Rattus norvegicus Ppt1 – Palmitoyl-protein thioesterase 1

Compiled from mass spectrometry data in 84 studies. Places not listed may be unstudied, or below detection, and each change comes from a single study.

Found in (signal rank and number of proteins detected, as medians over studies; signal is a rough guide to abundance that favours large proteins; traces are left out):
dorsal striatum [#29 of 66 (1 study)]
prefrontal cortex [#29 of 64 (1 study)]
amygdala [#32 of 76 (1 study)]
hypothalamus [#35 of 77 (1 study)]
NR8383 macrophages [#210 of 1300 (1 study)]
glomerulus [#520 of 6200 (1 study)]
thymus [#440 of 3800 (1 study)]
intestinal fluid [#210 of 480 (1 study)]
saliva [#190 of 360 (1 study)]
NR8383 cells [#630 of 3700 (2 studies, 430 to 820)]
kidney tubules [#810 of 5900 (1 study)]
medial amygdala [#800 of 4500 (1 study)]
trigeminal ganglion [#850 of 4800 (1 study)]
spinal dorsal horn [#550 of 1700 (1 study)]
cochlea [#610 of 2000 (1 study)]
testis [#760 of 3000 (4 studies, 350 to 860)]
bone marrow mesenchymal stromal cells [#1200 of 7300 (1 study)]
Sertoli cells [#990 of 4400 (1 study)]
frontal cortex [#1100 of 5800 (2 studies, 390 to 1900)]
neocortex [#860 of 3300 (1 study)]
urine [#680 of 1900 (1 study)]
cerebral cortex [#1000 of 3900 (1 study)]
spinal cord [#1200 of 5500 (4 studies, 720 to 1600)]
nucleus accumbens [#1200 of 4600 (3 studies, 43 to 1900)]
hippocampus [#1200 of 4200 (10 studies, middle half 1000 to 1800)]
cortical neurons [#1100 of 3300 (2 studies, 1000 to 1200)]
brain [#1100 of 3200 (9 studies, middle half 960 to 1400)]
ovary [#970 of 2400 (1 study)]
PC12 cells [#1200 of 3700 (2 studies, 76 to 2400)]
visual cortex [#880 of 1900 (1 study)]
atrial cardiomyocytes [#1300 of 4400 (1 study)]
spermatocytes [#1400 of 4300 (1 study)]
cultured neuronal cells [#1700 of 6300 (1 study)]
INS-1 832/13 cells [#1200 of 3200 (1 study)]
INS-1E cells [#1700 of 6300 (2 studies, 1700 to 1800)]
prostate [#1400 of 3900 (1 study)]
lung [#1600 of 5100 (3 studies, 850 to 1700)]
R28 cells [#1500 of 4200 (1 study)]
cardiomyocytes [#1500 of 4000 (3 studies, 1300 to 2000)]
cardiomyocyte-neuron co-culture [#1200 of 2500 (1 study)]
astrocytes [#1500 of 3700 (1 study)]
RCS cells [#1400 of 3400 (1 study)]
spleen [#1300 of 2600 (1 study)]
INS-1 cells [#1800 of 5000 (1 study)]
lateral septum [#1600 of 3800 (1 study)]
spermatids [#1900 of 4200 (1 study)]
cardiac fibroblasts [#1600 of 2800 (1 study)]
right atrium [#2500 of 5700 (1 study)]
neurointermediate lobe of pituitary [#2900 of 7400 (2 studies, 2000 to 3800)]
liver [#2200 of 3900 (6 studies, 1500 to 3000)]
left atrium [#2600 of 5600 (1 study)]
kidney [#3100 of 6200 (4 studies, 1800 to 4800)]
heart left ventricle [#2400 of 3400 (1 study)]
heart [#2800 of 4400 (5 studies, 1300 to 3000)]
submandibular gland [#2900 of 4700 (1 study)]
right ventricle [#3200 of 5300 (1 study)]
left ventricle [#3300 of 5400 (1 study)]

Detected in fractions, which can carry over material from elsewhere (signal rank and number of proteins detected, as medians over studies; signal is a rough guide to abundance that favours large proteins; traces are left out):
NR8383 cells, culture medium [#230 of 780 (1 study)]
INS-1E cells, membranes [#1100 of 9300 (1 study)]
cultured neuronal cells, culture medium [#630 of 2900 (1 study)]
brain, synaptic vesicles [#930 of 3200 (1 study)]
frontal cortex, synaptosomes [#1400 of 6700 (1 study)]

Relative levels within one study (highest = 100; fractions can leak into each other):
testis 100, brain 47, spleen 33, lung 21, down to kidney 13
testis 100, lung 32, skeletal muscle 16, kidney 14
microvascular fragment spheroids 100, angiotumoroids 45, tumor cell spheroids 42
fractions of INS-1E cells: membranes 100, whole 60, nucleus 18, cytoplasm 4

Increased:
hypoxia-ischemia with placebo vs sham surgery — right brain hemisphere of postnatal day 7 Wistar rat pups — 1.6-fold (n=12)
3 days of differentiation vs undifferentiated myoblasts — membrane-enriched fraction of rat L6 myoblast cell line differentiated into myotubes — 2-fold (n=3)
7-day myotubes vs undifferentiated myoblasts — membrane-enriched fraction of rat L6 myoblast cell line differentiated into myotubes — 1.6-fold (n=3)

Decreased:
angiotumoroid (tumor cells plus microvascular fragments) vs microvascular fragment spheroid — angiotumoroids of primary rat breast tumor cells co-cultured with adipose-derived microvascular fragments in low-attachment culture vs spheroids of rat adipose-derived microvascular fragments grown in low-attachment culture — 2.1-fold (n=4)
iE-DAP (24 h) vs untreated — rat alveolar macrophage NR8383 cells — 1.9-fold (n=4)

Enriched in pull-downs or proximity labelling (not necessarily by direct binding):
UV crosslinking vs no UV, after pacSph labelling — streptavidin pull-downs of pacSph-labelled sphingolipid-protein complexes from Sgpl1-knockout rat Ins1E cells — 33-fold (n=4, technical repeats)

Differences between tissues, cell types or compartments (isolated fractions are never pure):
defect callus with scaffold vs contralateral bone, diabetic rats, 21 days — femoral bone tissue of rats — 1.4-fold higher (n=4)
cytoplasm vs total lysate — Rattus norvegicus INS-1E cells — 18-fold lower (n=3)
nucleus vs total lysate — Rattus norvegicus INS-1E cells — 3.3-fold lower (n=3)
left atrium vs left ventricle — heart tissue of rats — 1.6-fold higher (n=3)
liver vs brain — Rattus norvegicus — 3.6-fold lower (n=8, technical repeats)
lung vs kidney — Rattus norvegicus — 2.1-fold higher (n=4)
testis vs liver, both fresh frozen — Rattus norvegicus — 10-fold higher (n=4)
testis vs kidney — Rattus norvegicus — 7.3-fold higher (n=4)